Title: ATP6AP2 Renin receptor, Macaca mulatta

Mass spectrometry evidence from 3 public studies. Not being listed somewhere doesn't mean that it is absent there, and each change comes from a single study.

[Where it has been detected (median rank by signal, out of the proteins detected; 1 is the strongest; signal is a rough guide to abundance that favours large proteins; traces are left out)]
- cerebrospinal fluid [#210 of 750 (1 study)]
- superior temporal gyrus [#740 of 6000 (1 study)]
- pituitary gland [#1000 of 7200 (1 study)]
- supramarginal gyrus [#970 of 6200 (1 study)]
- hypothalamus [#1200 of 6100 (1 study)]
- hippocampus [#1400 of 5800 (1 study)]
- frontal pole [#1400 of 6000 (1 study)]
- seminal plasma [#760 of 1600 (1 study)]
- kidney [#1900 of 5900 (1 study)]
- stomach [#3900 of 6600 (1 study)]
- thymus [#4400 of 6800 (1 study)]
- adrenal gland [#4500 of 7100 (1 study)]